HSD17B10 3-hydroxyacyl-CoA dehydrogenase type-2 in Homo sapiens (entries 1 to 248 of 1242)

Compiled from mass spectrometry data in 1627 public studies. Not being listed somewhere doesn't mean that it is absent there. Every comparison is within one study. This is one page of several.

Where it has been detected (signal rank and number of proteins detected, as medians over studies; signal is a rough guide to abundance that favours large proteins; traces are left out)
* mammary xenograft tumor (Homo sapiens with Mus musculus) [#65 of 8100 (1 study)]
* prostate tumor orthograft (Homo sapiens with Mus musculus) [#57 of 3000 (1 study)]
* jejunal enteroids [#100 of 6700 (1 study)]
* MDA-MB-415 cells [#91 of 4000 (1 study)]
* NCI-H660 cells [#150 of 9500 (1 study)]
* jejunal mucosa [#120 of 6400 (1 study)]
* jejunal enterocytes [#120 of 6200 (1 study)]
* SW1463 cells [#160 of 8600 (1 study)]
* SaOS-2 cells [#130 of 5400 (2 studies, 100 to 160)]
* hepatocyte-like cells [#110 of 3300 (1 study)]
* chronic lymphocytic leukemia cells [#120 of 3800 (3 studies, 33 to 440)]
* hepatic progenitor cells [#120 of 3400 (1 study)]
* SK-N-BE(2)-C cells [#140 of 4700 (1 study)]
* myospheres [#110 of 2500 (1 study)]
* LM3 cells [#160 of 5300 (1 study)]
* rectal cancer [#140 of 4000 (1 study)]
* TT cells [#210 of 8100 (1 study)]
* cultured breast cell line [#200 of 6900 (1 study)]
* colon goblet cells [#200 of 6800 (1 study)]
* transplanted colon organoids [#170 of 4700 (1 study)]
* RH36 cells [#160 of 4300 (1 study)]
* gastric tumor tissue [#98 of 1500 (1 study)]
* LNCaP cells [#190 of 5000 (8 studies, middle half 140 to 300)]
* skin organoid epidermis [#220 of 7100 (1 study)]
* memory T cells [#200 of 5500 (1 study)]
* SK-BR-3 cells [#200 of 5600 (3 studies, 190 to 810)]
* primary hepatocytes [#190 of 4900 (3 studies, 170 to 200)]
* organotypic epidermis [#230 of 6700 (1 study)]
* SK-N-SH cells [#160 of 3300 (1 study)]
* medulloblastoma [#250 of 7700 (2 studies, 170 to 330)]
* peripheral blood leukemia cells [#220 of 5600 (3 studies, 190 to 320)]
* DKFZ-BT66 cells [#220 of 5700 (1 study)]
* naive T cells [#220 of 5400 (1 study)]
* hepatocytes [#180 of 3500 (7 studies, 100 to 240)]
* PSN1 cells [#280 of 8900 (1 study)]
* Flp-In T-REx 293 cells [#270 of 8300 (1 study)]
* KYSE-270 cells [#270 of 8300 (1 study)]
* hippocampal graft (Homo sapiens with Mus musculus) [#260 of 7600 (1 study)]
* 1411H cells [#140 of 2100 (1 study)]
* patient-derived glioblastoma cells [#200 of 4100 (1 study)]
* SH-SY5Y cells [#260 of 7100 (15 studies, middle half 230 to 440)]
* AML blasts [#240 of 5800 (2 studies, 170 to 300)]
* acute myeloid leukemia cells [#210 of 4300 (1 study)]
* liver metastasis [#270 of 7000 (1 study)]
* T47D cells [#210 of 4300 (8 studies, middle half 180 to 400)]
* gastric tumor tissue immune cells [#130 of 1600 (1 study)]
* differentiated neurons [#190 of 3200 (1 study)]
* kidney cortex [#190 of 3100 (3 studies, 110 to 290)]
* NT2-D1 cells [#240 of 4800 (1 study)]
* BE(2)-C cells [#250 of 5400 (2 studies, 240 to 260)]
* SK-N-SH cells (Homo sapiens with Japanese encephalitis virus) [#190 of 3200 (1 study)]
* kidney tubulointerstitium [#280 of 6800 (1 study)]
* peripheral blood AML blasts [#260 of 5500 (1 study)]
* liver [#240 of 4700 (21 studies, middle half 200 to 290)]
* metastatic pancreatic ductal adenocarcinoma tumor [#290 of 7000 (1 study)]
* OVCAR-3 cells [#300 of 7300 (3 studies, 290 to 390)]
* hepatic stellate cells [#280 of 6400 (1 study)]
* thyroid gland [#220 of 4000 (3 studies, 220 to 840)]
* OVSAHO cells [#250 of 5000 (1 study)]
* granulosa cells [#230 of 4000 (4 studies, 200 to 660)]
* hepatocyte spheroids [#200 of 3200 (3 studies, 160 to 280)]
* HUVEC-CS cells [#280 of 5900 (1 study)]
* leukemic stem/progenitor cells [#320 of 7800 (1 study)]
* SK-N-SH cells (Homo sapiens with West Nile virus) [#210 of 3200 (1 study)]
* NCI-H23 cells [#270 of 5400 (2 studies, 260 to 290)]
* Huh7 cells (Homo sapiens with Dengue virus) [#160 of 1800 (1 study)]
* HEK293T cells (Homo sapiens with Severe acute respiratory syndrome coronavirus 2) [#270 of 5200 (1 study)]
* hCMEC/D3 cells [#280 of 5500 (2 studies, 190 to 360)]
* A549 cells (Homo sapiens with Influenza B virus) [#270 of 5300 (1 study)]
* amniotic fluid cells [#190 of 2700 (1 study)]
* Mast97 cells [#350 of 8700 (1 study)]
* lymphoma cell lines [#360 of 9100 (1 study)]
* medulloblastoma tumor [#340 of 8300 (1 study)]
* kidney [#200 of 2700 (10 studies, middle half 180 to 340)]
* CD8+ T cell clones [#200 of 2800 (1 study)]
* NCI-H292 cells [#170 of 2000 (1 study)]
* prostate cancer cells [#260 of 4500 (4 studies, 65 to 810)]
* adrenal medulla [#190 of 2400 (1 study)]
* KCNR cells [#360 of 8700 (1 study)]
* blastocyst [#290 of 5800 (1 study)]
* mobilized peripheral blood CD34+ cells [#350 of 8300 (1 study)]
* ReN-derived astrocytes [#190 of 2300 (1 study)]
* iPSC-derived cardiac cells [#320 of 6800 (1 study)]
* pancreatic cancer cell lines [#230 of 3500 (1 study)]
* temporal artery [#250 of 4200 (1 study)]
* LGG275 astrocytoma cells [#290 of 5300 (1 study)]
* LS180 cells [#410 of 11000 (1 study)]
* T-REx-293 cells [#330 of 7100 (2 studies, 330 to 340)]
* endometrium [#250 of 4000 (1 study)]
* Huh7 cells (Homo sapiens with Poliovirus) [#170 of 1800 (1 study)]
* 1321N1 cells [#420 of 11000 (1 study)]
* JeKo-1 cells [#300 of 5500 (1 study)]
* left ventricle [#290 of 5000 (5 studies, 230 to 560)]
* NCI-H929 cells [#380 of 8500 (1 study)]
* HMC3 cells [#370 of 8100 (2 studies, 240 to 490)]
* RPMI-8226 cells [#290 of 4900 (3 studies, 220 to 490)]
* CD34+ hematopoietic stem/progenitor cells [#350 of 7000 (1 study)]
* MM.1S cells [#310 of 5600 (8 studies, middle half 260 to 450)]
* left atrium [#300 of 5300 (1 study)]
* pancreatic ductal adenocarcinoma xenograft (Homo sapiens with Mus musculus) [#220 of 2800 (1 study)]
* skin tumor [#250 of 3500 (2 studies, 170 to 320)]
* 22Rv1 cells [#300 of 5100 (9 studies, middle half 200 to 370)]
* NT2 cells [#320 of 6100 (2 studies, 320 to 340)]
* proximal tubular epithelial cells [#330 of 6400 (1 study)]
* LS1034 cells [#370 of 7900 (1 study)]
* iPSC-derived astrocytes [#350 of 6800 (4 studies, 64 to 900)]
* liver spheroids [#260 of 3700 (2 studies, 220 to 290)]
* ovarian tumor [#360 of 7300 (3 studies, 260 to 480)]
* iPSC-derived neurons [#350 of 6800 (6 studies, 170 to 680)]
* brown adipocytes [#230 of 3100 (1 study)]
* CD3+ T cells [#240 of 3100 (1 study)]
* pancreatic islets [#290 of 4700 (3 studies, 280 to 520)]
* iPSC-derived cardiomyocytes [#290 of 4600 (8 studies, middle half 200 to 550)]
* SK-N-BE(2) cells [#340 of 6600 (2 studies, 280 to 400)]
* HepaRG cells [#200 of 2200 (3 studies, 130 to 300)]
* SW620 cells [#300 of 5000 (6 studies, 88 to 560)]
* N/TERT-1 keratinocytes [#360 of 6900 (1 study)]
* occipital artery [#280 of 4200 (1 study)]
* induced hepatocytes [#330 of 5900 (1 study)]
* Calu-3 cells [#370 of 7400 (2 studies)]
* SK-MEL-239 cells [#300 of 4700 (1 study)]
* MAST109 cells [#400 of 8700 (1 study)]
* germinal vesicle oocytes [#340 of 6000 (1 study)]
* H4 cells [#310 of 5100 (1 study)]
* WaGa cells (Homo sapiens with Merkel cell polyomavirus) [#280 of 4200 (1 study)]
* iPSC-derived podocytes [#260 of 3400 (1 study)]
* gastric cancer cell lines [#380 of 7500 (1 study)]
* MFM223 and MDA-MB-231 cells [#370 of 6900 (1 study)]
* KBM-7 cells [#390 of 7500 (1 study)]
* BT12 cells [#220 of 2400 (1 study)]
* pancreas [#270 of 3600 (6 studies, 95 to 1100)]
* choroid plexus organoids [#360 of 6300 (1 study)]
* H4 neuroglioma cells [#270 of 3500 (1 study)]
* HCC1937 cells [#290 of 4100 (1 study)]
* differentiated neural progenitor cells [#360 of 5900 (1 study)]
* glioblastoma stem cells [#250 of 2900 (2 studies, 160 to 340)]
* OPM-2 cells [#420 of 8100 (1 study)]
* cultured cancer cells [#430 of 8300 (1 study)]
* A549 cells (Homo sapiens with Influenza A virus) [#400 of 7100 (4 studies, 180 to 900)]
* A549 cells (Homo sapiens with Human adenovirus C serotype 5) [#360 of 5600 (1 study)]
* regulatory T cells [#260 of 3100 (1 study)]
* macrophages [#300 of 3900 (1 study)]
* Panc-1 cells [#350 of 5300 (9 studies, middle half 250 to 440)]
* PL-21 cells [#360 of 5700 (1 study)]
* NB4 cells [#340 of 4900 (2 studies, 290 to 390)]
* craniopharyngioma [#290 of 3600 (1 study)]
* HMy2.C1R cells [#420 of 7700 (1 study)]
* SIG-M5 cells [#370 of 5800 (1 study)]
* breast tumor [#280 of 3200 (9 studies, middle half 170 to 470)]
* peripheral blood leukocytes [#310 of 4100 (1 study)]
* pancreatic cancer cells [#390 of 6300 (3 studies, 140 to 910)]
* adipose tissue mast cells [#270 of 3000 (1 study)]
* paraganglioma [#290 of 3500 (1 study)]
* iris [#260 of 2800 (1 study)]
* conventional CD4+ T cells [#270 of 3000 (1 study)]
* colorectal tumor [#310 of 4000 (5 studies, 240 to 650)]
* Ramos cells [#330 of 4500 (5 studies, 260 to 780)]
* Huh7 cells (Homo sapiens with Zika virus) [#210 of 1800 (1 study)]
* HL-60 cells [#340 of 4600 (6 studies, 270 to 680)]
* 786-O cells [#200 of 1600 (3 studies, 45 to 500)]
* skin mast cells [#270 of 2900 (1 study)]
* RMG-1 cells [#250 of 2500 (1 study)]
* KG-1 cells [#390 of 6000 (1 study)]
* 2-cell embryo [#390 of 6100 (1 study)]
* telencephalic organoids [#390 of 5900 (1 study)]
* epidermal keratinocytes [#270 of 2900 (3 studies, 220 to 520)]
* Huh7 cells [#410 of 6500 (14 studies, middle half 310 to 560)]
* cardiac microtissue [#290 of 3300 (1 study)]
* iPSC-derived endothelial cells [#420 of 6700 (1 study)]
* embryonic stem cells [#430 of 7100 (6 studies, 280 to 1700)]
* DKFZ-BT40 cells [#380 of 5600 (1 study)]
* KM12C cells [#420 of 6800 (1 study)]
* Calu-3 cells (Homo sapiens with Severe acute respiratory syndrome coronavirus 2) [#440 of 7400 (4 studies, 160 to 1000)]
* CD4+ T cells [#370 of 5200 (4 studies, 300 to 530)]
* stem cell-derived cardiomyocyte aggregates [#320 of 4000 (1 study)]
* BT-474 cells [#390 of 5800 (4 studies, 250 to 790)]
* skeletal muscle myotubes [#300 of 3400 (2 studies, 160 to 440)]
* epidermis of skin equivalent [#310 of 3700 (1 study)]
* MKN cells [#240 of 2200 (1 study)]
* HAP1 cells [#440 of 7000 (12 studies, middle half 290 to 660)]
* U-937 cells [#360 of 4900 (7 studies, 280 to 980)]
* LP-1 cells [#480 of 8100 (1 study)]
* Purkinje cells [#310 of 3400 (1 study)]
* MDA-MB-468 cells [#400 of 5600 (5 studies, 180 to 750)]
* MCF7 cells [#340 of 4100 (38 studies, middle half 250 to 540)]
* limbal epithelial stem cells [#340 of 4100 (1 study)]
* PLB-985 cells [#410 of 5900 (1 study)]
* CHLA-266 cells [#280 of 2700 (1 study)]
* THP-1 cells (Homo sapiens with Semliki Forest virus) [#380 of 4900 (1 study)]
* cardiac organoids [#390 of 5200 (2 studies, 310 to 470)]
* GAMG cells [#450 of 7000 (2 studies, 230 to 670)]
* BT-20 cells [#420 of 6000 (2 studies, 130 to 710)]
* LPS141 cells [#440 of 6600 (1 study)]
* SW480 cells [#430 of 6500 (9 studies, middle half 250 to 530)]
* OMM2.3 cells [#310 of 3300 (1 study)]
* iPSC-derived dopaminergic neurons [#510 of 8800 (1 study)]
* right atrium [#400 of 5200 (2 studies, 240 to 550)]
* pancreatic neuroendocrine neoplasm [#460 of 7000 (1 study)]
* KM12SM cells [#450 of 6700 (1 study)]
* HepG2 cells [#420 of 5800 (21 studies, middle half 390 to 540)]
* adrenal gland [#440 of 6300 (3 studies, 380 to 450)]
* MKN45 cells [#270 of 2400 (1 study)]
* HEK293 cells [#400 of 5300 (54 studies, middle half 330 to 510)]
* CD4+CCR6+ T cells [#390 of 5000 (1 study)]
* KARPAS-45 cells [#330 of 3400 (1 study)]
* ABC-1 cells [#330 of 3300 (1 study)]
* lentoid bodies [#530 of 8700 (1 study)]
* cortical plate [#290 of 2600 (1 study)]
* gastric tumor stroma [#230 of 1500 (1 study)]
* induced regulatory T cells [#340 of 3500 (1 study)]
* HEK293T cells [#400 of 4700 (50 studies, middle half 270 to 480)]
* ChiPS4 cells [#360 of 3900 (1 study)]
* triple-negative breast cancer cells [#280 of 2300 (1 study)]
* bone marrow leukemic blasts [#270 of 2200 (1 study)]
* naive pluripotent stem cells [#380 of 4300 (1 study)]
* GP2d cells [#460 of 6200 (1 study)]
* SW48 cells [#340 of 3400 (1 study)]
* imBMEP-A cells [#350 of 3500 (1 study)]
* JHOC-5 cells [#490 of 6900 (2 studies, 330 to 650)]
* Mono-Mac-6 cells [#460 of 6000 (1 study)]
* SK-MEL-28 cells [#490 of 7000 (2 studies, 370 to 610)]
* MM6 cells [#450 of 5900 (1 study)]
* AML cells [#450 of 5800 (4 studies, 140 to 1000)]
* U2OS cells [#410 of 4800 (20 studies, middle half 310 to 620)]
* K562 cells [#460 of 5900 (24 studies, middle half 330 to 580)]
* H1299 cells [#510 of 7300 (3 studies, 260 to 600)]
* AMO-1 cells [#380 of 3900 (2 studies, 220 to 540)]
* SKOV3-IP1 cells [#480 of 6300 (1 study)]
* monocytes (Homo sapiens with Zika virus) [#320 of 2800 (1 study)]
* colon mucosa [#370 of 3700 (4 studies, 280 to 580)]
* A375 cells [#460 of 5600 (16 studies, middle half 330 to 680)]
* right atrial appendage [#380 of 3900 (1 study)]
* MKL-1 cells (Homo sapiens with Merkel cell polyomavirus) [#380 of 3900 (1 study)]
* exocrine pancreas parenchyma [#300 of 2500 (1 study)]
* exocrine pancreas [#460 of 5800 (2 studies, 400 to 520)]
* SNU-387 cells [#480 of 6300 (2 studies, 300 to 670)]
* neuroepithelial stem cells [#350 of 3200 (1 study)]
* SW1990 cells [#510 of 7000 (1 study)]
* cerebral organoids [#450 of 5400 (9 studies, middle half 410 to 530)]
* Panc 10.05 cells [#450 of 5500 (1 study)]
* SCC-25 cells [#350 of 3300 (1 study)]
* U251 cells [#460 of 5400 (3 studies, 360 to 1300)]
* SF188 cells [#330 of 2800 (1 study)]
* PNT1A cells [#450 of 5300 (1 study)]
* LOUCY cells [#380 of 3600 (1 study)]
* KM12 cells [#460 of 5500 (2 studies, 260 to 660)]
* placental villi (Homo sapiens with Zika virus) [#350 of 3200 (1 study)]
* COR-L24 cells [#580 of 8500 (1 study)]